DDB1 and CUL4 associated factor 7 (DCAF7), Sus scrofa [A0A287BIR3]

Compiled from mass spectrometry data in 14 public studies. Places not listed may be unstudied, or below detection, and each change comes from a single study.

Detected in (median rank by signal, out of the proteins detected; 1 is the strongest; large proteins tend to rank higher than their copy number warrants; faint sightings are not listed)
granulosa cells [rank 1300 of 4300 (1 study)]
lung [rank 2000 of 6100 (1 study)]
pancreatic ductal organoids [rank 2600 of 8300 (1 study)]
ileum [rank 2000 of 3300 (1 study)]
peripheral blood mononuclear cells [rank 1900 of 2800 (1 study)]
longissimus dorsi muscle [rank 2500 of 5100 (1 study)]
pituitary gland [rank 3200 of 6400 (1 study)]
right ventricle [rank 2800 of 5000 (1 study)]
left ventricle [rank 2900 of 5000 (1 study)]
right atrium [rank 3000 of 5200 (1 study)]
left atrium [rank 3000 of 5200 (1 study)]
pancreas [rank 3500 of 6500 (2 studies, 2600 to 4300)]
lung [rank 3000 of 4600 (1 study)]
caudate nucleus [rank 3200 of 5100 (1 study)]
liver [rank 3700 of 5600 (1 study)]
endometrium [rank 3600 of 5100 (1 study)]